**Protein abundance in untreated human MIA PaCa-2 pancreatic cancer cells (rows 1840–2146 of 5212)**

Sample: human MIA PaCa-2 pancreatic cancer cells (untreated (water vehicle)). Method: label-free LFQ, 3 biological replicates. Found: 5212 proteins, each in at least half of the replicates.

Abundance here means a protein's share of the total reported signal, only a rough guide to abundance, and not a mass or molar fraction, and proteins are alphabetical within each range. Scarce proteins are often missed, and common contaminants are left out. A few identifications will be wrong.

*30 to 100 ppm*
Gene	Name
AAMP	Angio-associated migratory cell protein
ABI1	Abl interactor 1
ADAM10	Disintegrin and metalloproteinase domain-containing protein 10
ADGRE5	Adhesion G protein-coupled receptor E5
AIDA	Axin interactor, dorsalization-associated protein
ALDH1B1	Aldehyde dehydrogenase X, mitochondrial
AMPD2	AMP deaminase 2
ANAPC1	Anaphase-promoting complex subunit 1
AP3M1	AP-3 complex subunit mu-1
AP3S1	AP-3 complex subunit sigma-1
APLP2	Amyloid beta precursor like protein 2
ARL2	ADP-ribosylation factor-like protein 2
ARL3	ADP-ribosylation factor-like protein 3
ARL6IP5	PRA1 family protein 3
ARMC6	Armadillo repeat-containing protein 6
ATAD3B	ATPase family AAA domain-containing protein 3B
ATP1B1	Sodium/potassium-transporting ATPase subunit beta-1
BACC1	BPTF-associated chromatin complex component 1
BAZ1A	Bromodomain adjacent to zinc finger domain protein 1A
BCKDHA	2-oxoisovalerate dehydrogenase subunit alpha, mitochondrial
BCKDHB	2-oxoisovalerate dehydrogenase subunit beta, mitochondrial
BCL2L13	Bcl-2-like protein 13
BRD4	Bromodomain-containing protein 4
BUD23	18S rRNA (guanine-N(7))-methyltransferase
C8orf33	UPF0488 protein C8orf33
C9orf78	Splicing factor C9orf78
CARS1	Cysteine--tRNA ligase, cytoplasmic
CARS2	Probable cysteine--tRNA ligase, mitochondrial
CAT	Catalase
CAV1	Caveolin-1
CCDC6	Coiled-coil domain-containing protein 6
CD2AP	CD2-associated protein
CD59	CD59 glycoprotein
CDK11B	Cyclin-dependent kinase 11B
CDK4	Cyclin-dependent kinase 4
CEBPZ	CCAAT/enhancer-binding protein zeta
CEP43	Centrosomal protein 43
CHKA	Choline kinase alpha
CIAO1	Probable cytosolic iron-sulfur protein assembly protein CIAO1
CIP2A	Protein CIP2A
CLPX	ATP-dependent clpX-like chaperone, mitochondrial
COA6	Cytochrome c oxidase assembly factor 6 homolog
COPS7A	COP9 signalosome complex subunit 7a
COQ5	2-methoxy-6-polyprenyl-1,4-benzoquinol methylase, mitochondrial
COX17	Cytochrome c oxidase copper chaperone
COX20	Cytochrome c oxidase assembly protein COX20, mitochondrial
COX6B1	Cytochrome c oxidase subunit 6B1
CPSF2	Cleavage and polyadenylation specificity factor subunit 2
CPSF3	Cleavage and polyadenylation specificity factor subunit 3
CPT2	Carnitine O-palmitoyltransferase 2, mitochondrial
CRAT	Carnitine O-acetyltransferase
CTNNA1	Catenin alpha-1
CTSL	Procathepsin L
CUL3	Cullin-3
CWF19L1	CWF19-like protein 1
DCTN4	Dynactin subunit 4
DDAH1	N(G),N(G)-dimethylarginine dimethylaminohydrolase 1
DDX20	Probable ATP-dependent RNA helicase DDX20
DDX50	ATP-dependent RNA helicase DDX50
DHCR24	Delta(24)-sterol reductase
DHX29	ATP-dependent RNA helicase DHX29
DNAJC19	Mitochondrial import inner membrane translocase subunit TIM14
DNPEP	Aspartyl aminopeptidase
DOHH	Deoxyhypusine hydroxylase
DPM1	Dolichol-phosphate mannosyltransferase subunit 1
DRG2	Developmentally-regulated GTP-binding protein 2
EIF2B2	Translation initiation factor eIF2B subunit beta
EIF2B5	Translation initiation factor eIF2B subunit epsilon
EIF4E2	Eukaryotic translation initiation factor 4E type 2
ELP1	Elongator complex protein 1
ELP2	Elongator complex protein 2
EPB41	Protein 4.1
EPB41L2	Band 4.1-like protein 2
EPN1	Epsin-1
ERLIN2	Erlin-2
EXOSC3	Exosome complex component RRP40
EXOSC6	Exosome complex component MTR3
FERMT2	Fermitin family homolog 2
FIS1	Mitochondrial fission 1 protein
FOXK1	Forkhead box protein K1
FRMD8	FERM domain-containing protein 8
FXR2	RNA-binding protein FXR2
GAPVD1	GTPase-activating protein and VPS9 domain-containing protein 1
GCDH	Glutaryl-CoA dehydrogenase, mitochondrial
GET4	Golgi to ER traffic protein 4 homolog
GMDS	GDP-mannose 4,6 dehydratase
GNA13	Guanine nucleotide-binding protein subunit alpha-13
GNAI2	Guanine nucleotide-binding protein G(i) subunit alpha-2
GNG12	Guanine nucleotide-binding protein G(I)/G(S)/G(O) subunit gamma-12
GOLGA4	Golgin subfamily A member 4
GPD2	Glycerol-3-phosphate dehydrogenase, mitochondrial
GPX1	Glutathione peroxidase 1
GUK1	Guanylate kinase
HEATR1	HEAT repeat-containing protein 1
HEATR3	HEAT repeat-containing protein 3
HEXA	Beta-hexosaminidase subunit alpha
HGS	Hepatocyte growth factor-regulated tyrosine kinase substrate
HIBADH	3-hydroxyisobutyrate dehydrogenase, mitochondrial
HSD17B11	Estradiol 17-beta-dehydrogenase 11
HTT	Huntingtin
HYPK	Huntingtin-interacting protein K
IDI1	Isopentenyl-diphosphate Delta-isomerase 1
IGF2R	Cation-independent mannose-6-phosphate receptor
IK	Protein Red
ISOC1	Isochorismatase domain-containing protein 1
ISYNA1	Inositol-3-phosphate synthase 1
KYAT3	Kynurenine--oxoglutarate transaminase 3
L2HGDH	L-2-hydroxyglutarate dehydrogenase, mitochondrial
LAMTOR1	Ragulator complex protein LAMTOR1
LANCL1	Glutathione S-transferase LANCL1
LIN7C	Protein lin-7 homolog C
LPP	Lipoma-preferred partner
LSM12	Protein LSM12
LSM6	U6 snRNA-associated Sm-like protein LSm6
LSS	Lanosterol synthase
MACF1	Microtubule-actin cross-linking factor 1, isoforms 1/2/3/4/5
MAD2L1	Mitotic spindle assembly checkpoint protein MAD2A
MAGT1	Dolichyl-diphosphooligosaccharide--protein glycosyltransferase subunit MAGT1
MAPK14	Mitogen-activated protein kinase 14
MAPK3	Mitogen-activated protein kinase 3
MARCKS	Myristoylated alanine-rich C-kinase substrate
MBD3	Methyl-CpG-binding domain protein 3
MBOAT7	Membrane-bound acylglycerophosphatidylinositol O-acyltransferase MBOAT7
MCCC1	Methylcrotonoyl-CoA carboxylase subunit alpha, mitochondrial
ME1	NADP-dependent malic enzyme
MEA1	Male-enhanced antigen 1
MFF	Mitochondrial fission factor
MLKL	Mixed lineage kinase domain-like protein
MOB4	MOB-like protein phocein
MPI	Mannose-6-phosphate isomerase
MRE11	Double-strand break repair protein MRE11
MRI1	Methylthioribose-1-phosphate isomerase
MRPL16	Large ribosomal subunit protein uL16m
MRPL22	Large ribosomal subunit protein uL22m
MRPS22	Small ribosomal subunit protein mS22
MRPS23	Small ribosomal subunit protein mS23
MRPS30	Large ribosomal subunit protein mL65
MT-ATP8	ATP synthase F(0) complex subunit 8
MTA1	Metastasis-associated protein MTA1
MTDH	Protein LYRIC
MTHFD1L	Monofunctional C1-tetrahydrofolate synthase, mitochondrial
MTX1	Metaxin-1
MYPN	Myopalladin
NAV3	Neuron navigator 3
NCBP2	Nuclear cap-binding protein subunit 2
NCOR1	Nuclear receptor corepressor 1
NDUFA10	NADH dehydrogenase [ubiquinone] 1 alpha subcomplex subunit 10, mitochondrial
NDUFA8	NADH dehydrogenase [ubiquinone] 1 alpha subcomplex subunit 8
NDUFAF3	NADH dehydrogenase [ubiquinone] 1 alpha subcomplex assembly factor 3
NDUFAF4	NADH dehydrogenase [ubiquinone] 1 alpha subcomplex assembly factor 4
NECAP2	Adaptin ear-binding coat-associated protein 2
NHP2	H/ACA ribonucleoprotein complex subunit 2
NMD3	60S ribosomal export protein NMD3
NOC4L	Nucleolar complex protein 4 homolog
NOL11	Nucleolar protein 11
NOL9	Polynucleotide 5'-hydroxyl-kinase NOL9
NOMO1	BOS complex subunit NOMO1
NQO2	Ribosyldihydronicotinamide dehydrogenase [quinone]
NSDHL	Sterol-4-alpha-carboxylate 3-dehydrogenase, decarboxylating
NUCB1	Nucleobindin-1
NUDT3	Diphosphoinositol polyphosphate phosphohydrolase 1
NUP205	Nuclear pore complex protein Nup205
NUP35	Nucleoporin NUP35
NUP62	Nuclear pore glycoprotein p62
NUP98	Nuclear pore complex protein Nup98-Nup96
OGFOD1	Prolyl 3-hydroxylase OGFOD1
OVCA2	Esterase OVCA2
OXCT1	Succinyl-CoA:3-ketoacid coenzyme A transferase 1, mitochondrial
P4HA1	Prolyl 4-hydroxylase subunit alpha-1
PAIP1	Polyadenylate-binding protein-interacting protein 1
PAM16	Mitochondrial import inner membrane translocase subunit TIM16
PAPOLA	Poly(A) polymerase alpha
PAPSS1	Bifunctional 3'-phosphoadenosine 5'-phosphosulfate synthase 1
PCYOX1	Prenylcysteine oxidase 1
PCYT2	Ethanolamine-phosphate cytidylyltransferase
PDCD4	Programmed cell death protein 4
PDHX	Pyruvate dehydrogenase protein X component, mitochondrial
PDS5B	Sister chromatid cohesion protein PDS5 homolog B
PEF1	Peflin
PELO	Protein pelota homolog
PFDN4	Prefoldin subunit 4
PGM2	Phosphopentomutase
PGM3	Phosphoacetylglucosamine mutase
PGRMC2	Membrane-associated progesterone receptor component 2
PHF5A	PHD finger-like domain-containing protein 5A
PIK3R4	Phosphoinositide 3-kinase regulatory subunit 4
PIR	Pirin
PITPNA	Phosphatidylinositol transfer protein alpha isoform
PKP3	Plakophilin-3
PLAA	Phospholipase A-2-activating protein
PLCG1	1-phosphatidylinositol 4,5-bisphosphate phosphodiesterase gamma-1
PMVK	Phosphomevalonate kinase
PNO1	RNA-binding protein PNO1
POLDIP3	Polymerase delta-interacting protein 3
POLE4	DNA polymerase epsilon subunit 4
POLR2I	DNA-directed RNA polymerase II subunit RPB9
PPCS	Phosphopantothenate--cysteine ligase
PPP1R8	Nuclear inhibitor of protein phosphatase 1
PPP1R9B	Neurabin-2
PPT1	Palmitoyl-protein thioesterase 1
PPWD1	Peptidylprolyl isomerase domain and WD repeat-containing protein 1
PRAF2	PRA1 family protein 2
PREP	Prolyl endopeptidase
PRKACA	cAMP-dependent protein kinase catalytic subunit alpha
PRKCI	Protein kinase C iota type
PRPSAP1	Phosphoribosyl pyrophosphate synthase-associated protein 1
PRXL2A	Peroxiredoxin-like 2A
PTGES	Prostaglandin E synthase
PTGES2	Prostaglandin E synthase 2
PUM1	Pumilio homolog 1
PURB	Transcriptional regulator protein Pur-beta
PUS7	Pseudouridylate synthase 7 homolog
PVR	Poliovirus receptor
PYM1	Partner of Y14 and mago
RAB35	Ras-related protein Rab-35
RAB5A	Ras-related protein Rab-5A
RAPH1	Ras-associated and pleckstrin homology domains-containing protein 1
RBM10	RNA-binding protein 10
RBM22	Pre-mRNA-splicing factor RBM22
RBM27	RNA-binding protein 27
RFC4	Replication factor C subunit 4
RFC5	Replication factor C subunit 5
RNF20	E3 ubiquitin-protein ligase BRE1A
RNMT	mRNA cap guanine-N(7) methyltransferase
RPE	Ribulose-phosphate 3-epimerase
RPF2	Ribosome production factor 2 homolog
RPIA	Ribose-5-phosphate isomerase
RPP30	Ribonuclease P protein subunit p30
RPRD1B	Regulation of nuclear pre-mRNA domain-containing protein 1B
RPS6KA1	Ribosomal protein S6 kinase alpha-1
RRAGA/RRAGB	Ras-related GTP-binding protein A
RRAS2	Ras-related protein R-Ras2
RRP1	Ribosomal RNA processing protein 1 homolog A
RSL24D1	Probable ribosome biogenesis protein RLP24
RTCA	RNA 3'-terminal phosphate cyclase
SART1	U4/U6.U5 tri-snRNP-associated protein 1
SART3	Spliceosome associated factor 3, U4/U6 recycling protein
SCAMP2	Secretory carrier-associated membrane protein 2
SCARB2	Lysosome membrane protein 2
SCFD1	Sec1 family domain-containing protein 1
SCO1	Protein SCO1 homolog, mitochondrial
SEC24A	Protein transport protein Sec24A
SEC62	Translocation protein SEC62
SELENOO	Protein adenylyltransferase SelO, mitochondrial
SH3GLB1	Endophilin-B1
SH3GLB2	Endophilin-B2
SHMT1	Serine hydroxymethyltransferase, cytosolic
SLC25A13	Electrogenic aspartate/glutamate antiporter SLC25A13, mitochondrial
SMAP	Small acidic protein
SMARCA1	SWI/SNF-related matrix-associated actin-dependent regulator of chromatin subfamily A member 1
SMN1	Survival motor neuron protein
SNAP29	Synaptosomal-associated protein 29
SNCG	Gamma-synuclein
SNW1	SNW domain-containing protein 1
SORBS3	Vinexin
SPATS2L	SPATS2-like protein
SPOUT1	28S rRNA (uridine-N(3))-methyltransferase
SPRY4	Protein sprouty homolog 4
SRP19	Signal recognition particle 19 kDa protein
SRPRA	Signal recognition particle receptor subunit alpha
SRR	Serine racemase
SSU72	RNA polymerase II subunit A C-terminal domain phosphatase SSU72
STAM	Signal transducing adapter molecule 1
SYNJ2	Synaptojanin-2
TACO1	Translational activator of cytochrome c oxidase 1
TBL2	Transducin beta-like protein 2
TBL3	Transducin beta-like protein 3
TFB2M	Dimethyladenosine transferase 2, mitochondrial
TIGAR	Fructose-2,6-bisphosphatase TIGAR
TM9SF3	Transmembrane 9 superfamily member 3
TMA16	Translation machinery-associated protein 16
TMED5	Transmembrane emp24 domain-containing protein 5
TMEM14C	Transmembrane protein 14C
TNKS1BP1	182 kDa tankyrase-1-binding protein
TNS3	Tensin-3
TOMM20	Mitochondrial import receptor subunit TOM20 homolog
TPP1	Tripeptidyl-peptidase 1
TRAPPC3	Trafficking protein particle complex subunit 3
TRIP10	Cdc42-interacting protein 4
TRMT10C	tRNA methyltransferase 10 homolog C
TRMT61A	tRNA (adenine(58)-N(1))-methyltransferase catalytic subunit TRMT61A
TSPO	Translocator protein
TUBG1/TUBG2	Tubulin gamma-1 chain
TUT4	Terminal uridylyltransferase 4
TXNRD2	Thioredoxin reductase 2, mitochondrial
UBA6	Ubiquitin-like modifier-activating enzyme 6
UBE2Z	Ubiquitin-conjugating enzyme E2 Z
UBR4	E3 ubiquitin-protein ligase UBR4
UFD1	Ubiquitin recognition factor in ER-associated degradation protein 1
UGDH	UDP-glucose 6-dehydrogenase
UGGT1	UDP-glucose:glycoprotein glucosyltransferase 1
UTP4	U3 small nucleolar RNA-associated protein 4 homolog
VKORC1	Vitamin K epoxide reductase complex subunit 1
VPS28	Vacuolar protein sorting-associated protein 28 homolog
VPS45	Vacuolar protein sorting-associated protein 45
VPS4A	Vacuolar protein sorting-associated protein 4A
WDR11	WD repeat-containing protein 11
WDR75	WD repeat-containing protein 75
WDR82	WD repeat-containing protein 82
WNK1	Serine/threonine-protein kinase WNK1
XPOT	Exportin-T
YES1	Tyrosine-protein kinase Yes
ZC3H15	Zinc finger CCCH domain-containing protein 15
ZC3HAV1	Zinc finger CCCH-type antiviral protein 1
ZC3HAV1L	Zinc finger CCCH-type antiviral protein 1-like
ZNRD2	Protein ZNRD2
ZRANB2	Zinc finger Ran-binding domain-containing protein 2